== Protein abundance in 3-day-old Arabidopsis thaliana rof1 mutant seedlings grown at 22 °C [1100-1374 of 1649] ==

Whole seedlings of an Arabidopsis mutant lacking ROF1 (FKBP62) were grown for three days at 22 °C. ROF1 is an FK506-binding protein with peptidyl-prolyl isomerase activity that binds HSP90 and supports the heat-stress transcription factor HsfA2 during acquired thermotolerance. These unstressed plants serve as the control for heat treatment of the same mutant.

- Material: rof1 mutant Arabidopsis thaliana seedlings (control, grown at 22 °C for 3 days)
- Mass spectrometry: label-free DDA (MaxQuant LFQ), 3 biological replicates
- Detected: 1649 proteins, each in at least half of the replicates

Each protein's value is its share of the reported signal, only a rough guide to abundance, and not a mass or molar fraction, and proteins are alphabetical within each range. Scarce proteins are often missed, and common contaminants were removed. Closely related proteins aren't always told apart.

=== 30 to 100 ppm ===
- AAE5/AAE6 Probable acyl-activating enzyme 5, peroxisomal
- ABCF4 ABC transporter F family member 4
- ACLA-1 ATP-citrate synthase alpha chain protein 1
- ACR12 ACT domain-containing protein ACR12
- ACS Acetyl-coenzyme A synthetase, chloroplastic/glyoxysomal
- ACT11 Actin-11
- ADF4/ADF1 Actin-depolymerizing factor 4
- AGAL1 Alpha-galactosidase 1
- AGAL3 Alpha-galactosidase 3
- AGD9 Probable ADP-ribosylation factor GTPase-activating protein AGD9
- AHB1 Anaerobic nitrite reductase AHB1
- AIG2LB AIG2-like protein B
- AIM1 Peroxisomal fatty acid beta-oxidation multifunctional protein AIM1
- ALDH3F1 Aldehyde dehydrogenase family 3 member F1
- APF2 Aspartyl protease family protein 2
- APG GDSL esterase/lipase APG
- APP1 Aminopeptidase P1
- APXT L-ascorbate peroxidase T, chloroplastic
- ARA1 L-arabinokinase
- ASE2 Amidophosphoribosyltransferase 2, chloroplastic
- At1g01800 AT1G01800 protein
- At1g02150 Pentatricopeptide repeat-containing protein At1g02150
- At1g08110 Lactoylglutathione lyase
- At1g14940 Polyketide cyclase/dehydrase and lipid transport superfamily protein
- At1g18270 Ketose-bisphosphate aldolase class-II family protein
- At1g28580 GDSL esterase/lipase At1g28580
- At1g29350 RNA polymerase II degradation factor-like protein (DUF1296)
- At1g32220 Uncharacterized protein At1g32220, chloroplastic
- At1g52730 Serine-threonine kinase receptor-associated protein
- At1g62020 Coatomer subunit alpha-1
- At1g77060 Carboxyvinyl-carboxyphosphonate phosphorylmutase, chloroplastic
- At2g02050 NADH dehydrogenase [ubiquinone] 1 beta subcomplex subunit 7
- At2g04690 Uncharacterized protein At2g04690
- At2g21820 At2g21820
- At2g22230 3-hydroxyacyl-[acyl-carrier-protein] dehydratase
- At2g32520 Alpha/beta-Hydrolases superfamily protein
- At2g35010 Thioredoxin O1, mitochondrial
- At2g43610 Endochitinase At2g43610
- At2g44310 Calcium-binding EF-hand family protein
- At3g02760 Histidine--tRNA ligase, cytoplasmic
- At3g02880 Probable inactive receptor kinase At3g02880
- At3g03920 Putative H/ACA ribonucleoprotein complex subunit 1-like protein 1
- At3g04600 Tryptophan--tRNA ligase, cytoplasmic
- At3g15090 AT3g15090/K15M2_24
- At3g49470 Nascent polypeptide-associated complex subunit alpha-like protein 2
- At4g08520 Coatomer subunit zeta-3
- At4g13200 Uncharacterized protein At4g13200, chloroplastic
- At4g17830 Acetylornithine deacetylase
- At4g19880 Glutathione S-transferase family protein
- At4g27450 AT4g27450/F27G19_50
- At4g30140 GDSL esterase/lipase At4g30140
- At4g33760 Aspartate--tRNA ligase, chloroplastic/mitochondrial
- At5g07830 Heparanase-like protein 1
- At5g08180 H/ACA ribonucleoprotein complex subunit 2-like protein
- At5g08300 Succinate--CoA ligase [ADP-forming] subunit alpha-1, mitochondrial
- At5g08530 NADH dehydrogenase [ubiquinone] flavoprotein 1, mitochondrial
- At5g11770 NADH dehydrogenase [ubiquinone] iron-sulfur protein 7, mitochondrial
- At5g12110 Elongation factor 1-beta 1
- At5g12950 Proline-tRNA ligase (DUF1680)
- At5g19440 At5g19440
- At5g38660/MBB18_21 Uncharacterized protein At5g38660/MBB18_21
- At5g44380 Berberine bridge enzyme-like 24
- At5g47030 ATP synthase subunit delta', mitochondrial
- At5g55070 Dihydrolipoyllysine-residue succinyltransferase component of 2-oxoglutarate dehydrogenase complex 1, mitochondrial
- ATTI2 Defensin-like protein 193
- BCAT2 Branched-chain-amino-acid aminotransferase 2, chloroplastic
- BETAB-AD/BETAC-AD Beta-adaptin-like protein B
- BFRUCT4 Acid beta-fructofuranosidase 4, vacuolar
- BGAL1 Beta-galactosidase 1
- BGAL4 Beta-galactosidase 4
- BGLU22 Beta-glucosidase 22
- BIG5 Brefeldin A-inhibited guanine nucleotide-exchange protein 5
- BIP1 Heat shock 70 kDa protein BIP1
- BRR2A DExH-box ATP-dependent RNA helicase DExH12
- CAD1 Probable cinnamyl alcohol dehydrogenase 1
- CCaP1 Cytosolic calcium-binding protein 1
- CER2 Protein ECERIFERUM 2
- CGR2 Probable pectin methylesterase CGR2
- CHLI2 Magnesium-chelatase subunit ChlI-2, chloroplastic
- CIB22 NADH dehydrogenase [ubiquinone] 1 beta subcomplex subunit 9
- CINV1 Alkaline/neutral invertase CINV1
- CITRX Thioredoxin-like protein CITRX, chloroplastic
- CJD1 Protein CHLOROPLAST J-LIKE DOMAIN 1, chloroplastic
- CLPB1 Chaperone protein ClpB1
- COQ9 Ubiquinone biosynthesis protein
- CPK3 Calcium-dependent protein kinase 3
- CSP2 Cold shock protein 2
- CSY2 Citrate synthase 2, peroxisomal
- CYTB5-D Cytochrome B5 isoform D
- CYTC-2 Cytochrome c-2
- DAPF Diaminopimelate epimerase, chloroplastic
- DHAR2 Glutathione S-transferase DHAR2
- DIT2-1 Dicarboxylate transporter 2.1, chloroplastic
- DSK2A Ubiquitin domain-containing protein DSK2a
- E1 ALPHA Pyruvate dehydrogenase E1 component subunit alpha-1, mitochondrial
- EBM Mannosylglycoprotein endo-beta-mannosidase
- EDD1 Glycine--tRNA ligase, chloroplastic/mitochondrial 2
- EIF4A3 Eukaryotic initiation factor 4A-III homolog
- EMB2004 RNI-like superfamily protein
- EMB2247 Valine--tRNA ligase, chloroplastic/mitochondrial 2
- EMB2360 Glutathione reductase, chloroplastic
- EMB2761 Threonine--tRNA ligase, chloroplastic/mitochondrial 2
- ENH1 Rubredoxin family protein
- ENODL2 Early nodulin-like protein 2
- EXL2/EXL4 Protein EXORDIUM-like 2
- F14P22.40 Uncharacterized protein F14P22.40
- F14P3.15 Eukaryotic translation initiation factor 3 subunit M
- F18E5.200 AT4g21580/F18E5_200
- F22O6_120 At3g52500
- F24G16.50 Uncharacterized protein F24G16.50
- F28O16.18 Eukaryotic translation initiation factor 5B
- FAP1 Fatty-acid-binding protein 1
- FER3 Ferritin-3, chloroplastic
- FES1A Fes1A
- FKBP15-2 Peptidyl-prolyl cis-trans isomerase FKBP15-2
- FKBP16-4 Peptidyl-prolyl cis-trans isomerase FKBP16-4, chloroplastic
- FLK Flowering locus K homology domain
- FOLD4 Bifunctional protein FolD 4, chloroplastic
- FSD3 Superoxide dismutase [Fe] 3, chloroplastic
- FTRC Ferredoxin-thioredoxin reductase catalytic chain, chloroplastic
- FTSH8 ATP-dependent zinc metalloprotease FTSH 8, chloroplastic
- FTSZ2-1 Cell division protein FtsZ homolog 2-1, chloroplastic
- G6PD1 Glucose-6-phosphate 1-dehydrogenase 1, chloroplastic
- GAD1/GAD4 Glutamate decarboxylase 1
- GASA4 Gibberellin-regulated protein 4
- GATA Glutamyl-tRNA(Gln) amidotransferase subunit A, chloroplastic/mitochondrial
- GCP1 Germination-specific cysteine protease 1
- GDPDL3 Glycerophosphodiester phosphodiesterase GDPDL3
- GEP Probable glutamyl endopeptidase, chloroplastic
- GGP1 Gamma-glutamyl peptidase 1
- GLT1 Glutamate synthase 1 [NADH], chloroplastic
- GLY3 Persulfide dioxygenase ETHE1 homolog, mitochondrial
- GRXS15 Monothiol glutaredoxin-S15, mitochondrial
- GRXS17 Monothiol glutaredoxin-S17
- GSTT1 Glutathione S-transferase T1
- GWD1 Alpha-glucan water dikinase 1, chloroplastic
- HACL 2-hydroxyacyl-CoA lyase
- HBP1 At1g17100
- HCF101 Fe-S cluster assembly factor HCF101, chloroplastic
- HDT2 Histone deacetylase HDT2
- HEXO3 Beta-hexosaminidase 3
- HP30-2 Chloroplastic import inner membrane translocase subunit HP30-2
- HPR2 Glyoxylate/hydroxypyruvate reductase A HPR2
- HSP70-8 Heat shock 70 kDa protein 8
- HSP90-2 Heat shock protein 90-2
- IGMT5 Indole glucosinolate O-methyltransferase 5
- IMPA1 Importin subunit alpha-1
- IPP2 Isopentenyl-diphosphate Delta-isomerase II, chloroplastic
- JAL35 Jacalin-related lectin 35
- KAS2 3-oxoacyl-[acyl-carrier-protein] synthase II, chloroplastic
- KDSA1 2-dehydro-3-deoxyphosphooctonate aldolase 1
- LACS7 Long chain acyl-CoA synthetase 7, peroxisomal
- LAP2 Leucine aminopeptidase 2, chloroplastic
- LEA7 Late embryogenesis abundant protein 7
- LEC Lectin-like protein LEC
- MAB16.20 Alpha/beta-Hydrolases superfamily protein
- MAGO Protein mago nashi homolog
- MBD10 Methyl-CpG-binding domain-containing protein 10
- MCCB Methylcrotonoyl-CoA carboxylase beta chain, mitochondrial
- MEC18.18 Aha1 domain-containing protein
- MEE59 AT4g37300/C7A10_60
- MENB 1,4-dihydroxy-2-naphthoyl-CoA synthase, peroxisomal
- MHJ24.11 AT5g64130/MHJ24_11
- MIRO1 Mitochondrial Rho GTPase 1
- MJC20.7 Metal-dependent protein hydrolase
- MJK13.11 AT3g15450/MJK13_11
- MMT1 Methionine S-methyltransferase
- MORF2 Multiple organellar RNA editing factor 2, chloroplastic
- MQD19.19 Aluminum induced protein with YGL and LRDR motifs
- MSI4 WD-40 repeat-containing protein MSI4
- MUK11.15 Nuclear transport factor 2 (NTF2) family protein
- NAP1;3 Nucleosome assembly protein 1;3
- NIT2 Nitrilase 2
- NMT1 Glycylpeptide N-tetradecanoyltransferase 1
- NQR ARP protein
- NRP1/NRP2 NAP1-related protein 1
- NTF2 Nuclear transport factor 2
- OEP37 Outer envelope pore protein 37, chloroplastic
- OOP Organellar oligopeptidase A, chloroplastic/mitochondrial
- ORP3C Oxysterol-binding protein-related protein 3C
- OST1B Dolichyl-diphosphooligosaccharide--protein glycosyltransferase subunit 1B
- OTU2 OVARIAN TUMOR DOMAIN-containing deubiquitinating enzyme 2
- OVA3 Glutamate--tRNA ligase, chloroplastic/mitochondrial
- OVA4 Tryptophan--tRNA ligase, chloroplastic/mitochondrial
- OVA5 Lysine--tRNA ligase, chloroplastic/mitochondrial
- OXP1 5-oxoprolinase 1
- PAA1 Proteasome subunit alpha type-6-A
- PAE7 Pectin acetylesterase 7
- PAPP5 Serine/threonine-protein phosphatase 5
- PATL3 Patellin-3
- PBC1 Proteasome subunit beta type-3-A
- PDS 15-cis-phytoene desaturase, chloroplastic/chromoplastic
- PDX12 Pyridoxal 5'-phosphate synthase-like subunit PDX1.2
- PER16 Peroxidase 16
- PER3 Peroxidase 3
- PER32 Peroxidase 32
- PEX11D Peroxisomal membrane protein 11D
- PEX14 Peroxisomal membrane protein PEX14
- PFK7/PFK3/PFK6/… ATP-dependent 6-phosphofructokinase 7
- PGL3 6-phosphogluconolactonase 3, chloroplastic
- PGRL1A PGR5-like protein 1A, chloroplastic
- PHB2 Prohibitin-2, mitochondrial
- PICC Early endosome antigen
- PIN1 Peptidyl-prolyl cis-trans isomerase Pin1
- PMD2 Peroxisomal and mitochondrial division factor 2
- PMM Phosphomannomutase
- PNSL5 Photosynthetic NDH subunit of lumenal location 5, chloroplastic
- PP2A3/PP2A4 Serine/threonine-protein phosphatase PP2A-3 catalytic subunit
- PP2AA1 Serine/threonine-protein phosphatase 2A 65 kDa regulatory subunit A alpha isoform
- PROC1 Pyrroline-5-carboxylate reductase
- PSAT2 Phosphoserine aminotransferase 2, chloroplastic
- PSB28 Photosystem II reaction center PSB28 protein, chloroplastic
- PTAC10 Protein PLASTID TRANSCRIPTIONALLY ACTIVE 10
- PTAC2 Pentatricopeptide repeat-containing protein At1g74850, chloroplastic
- PXG5 Probable peroxygenase 5
- PYR4 Dihydroorotase, mitochondrial
- RABA4A/RABA4C Ras-related protein RABA4a
- RBG2 Glycine-rich RNA-binding protein 2, mitochondrial
- RBP47A Polyadenylate-binding protein RBP47A
- RH37 DEAD-box ATP-dependent RNA helicase 37
- RPL13D Large ribosomal subunit protein eL13x
- rpl22 Large ribosomal subunit protein uL22c
- RPL36A Large ribosomal subunit protein eL36z
- RPN8A/RPN8B 26S proteasome non-ATPase regulatory subunit 7 homolog A
- rpoB DNA-directed RNA polymerase subunit beta
- rpoC2 DNA-directed RNA polymerase subunit beta''
- RPP3B Large ribosomal subunit protein P3y
- RPS23A/RPS23B Small ribosomal subunit protein uS12z
- RPT3 26S proteasome regulatory subunit 6B homolog
- SAHH2 Adenosylhomocysteinase 2
- SAL1 3'(2'),5'-bisphosphate nucleotidase 1
- SAM2 S-adenosylmethionine synthase 2
- SBT1.8 Subtilisin-like protease SBT1.8
- SCPL20 Serine carboxypeptidase-like 20
- SCPL26 Serine carboxypeptidase-like 26
- SCPL34 Serine carboxypeptidase-like 34
- SDH2-1/SDH2-2 Succinate dehydrogenase [ubiquinone] iron-sulfur subunit 1, mitochondrial
- SDP6 Glycerol-3-phosphate dehydrogenase SDP6, mitochondrial
- SHM2 Serine hydroxymethyltransferase 2, mitochondrial
- SOX Sulfite oxidase
- SPDSYN2 Spermidine synthase 2
- SRRP1 AT3g23700/MYM9_3
- SSL9 Protein STRICTOSIDINE SYNTHASE-LIKE 9
- STR9 Rhodanese-like domain-containing protein 9, chloroplastic
- SUFE1 SufE-like protein 1, chloroplastic/mitochondrial
- SVR3 Putative elongation factor TypA-like SVR3, chloroplastic
- SWIB6 Expressed protein
- SYT1 Synaptotagmin-1
- T22K18.16 AT3g10020/T22K18_16
- T22K7_10 Nicalin
- T6H22.14 Obg-like ATPase 1
- T8P21.12 Uncharacterized protein At2g37970
- THA1 Low-specificity L-threonine aldolase 1
- THI1 Thiamine thiazole synthase, chloroplastic
- TIC214 Protein TIC 214
- TIC22 Protein TIC 22, chloroplastic
- TIC55 Protein TIC 55, chloroplastic
- TIF3D1 Eukaryotic translation initiation factor 3 subunit D
- TIF3K1 Eukaryotic translation initiation factor 3 subunit K
- TIM9 Mitochondrial import inner membrane translocase subunit TIM9
- TL20.3 Thylakoid lumenal protein TL20.3, chloroplastic
- TLL1 Triacylglycerol lipase-like 1
- TMN3 Transmembrane 9 superfamily member 3
- TRX5 Thioredoxin H5
- TSBTYPE2 tryptophan synthase
- TUBB6 Tubulin beta-6 chain
- U2A' U2 small nuclear ribonucleoprotein A'
- UVR8 Ultraviolet-B receptor UVR8
- VAMP721/VAMP722 Vesicle-associated membrane protein 721
- VEP1 3-oxo-Delta(4,5)-steroid 5-beta-reductase
- VLN3 Villin-3
- VLN4 Villin-4
- VTE1 Tocopherol cyclase, chloroplastic
- XTH15 Xyloglucan endotransglucosylase/hydrolase protein 15
- XTH24 Xyloglucan endotransglucosylase/hydrolase protein 24